== Escherichia coli recF (DNA replication and repair protein RecF) ==

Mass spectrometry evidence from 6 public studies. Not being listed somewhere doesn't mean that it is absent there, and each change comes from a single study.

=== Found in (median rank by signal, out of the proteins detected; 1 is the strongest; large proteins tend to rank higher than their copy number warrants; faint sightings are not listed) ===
cultured cells  rank 1300 of 2100 (5 studies, 980 to 1500)
cultured cells (Escherichia coli with Escherichia virus T7)  rank 1600 of 2700 (1 study)

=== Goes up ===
Escherichia coli ATCC 25922 cells grown in LB to early stationary phase | corramycin (0.125x MIC) vs DMSO | 1.8x (n=4)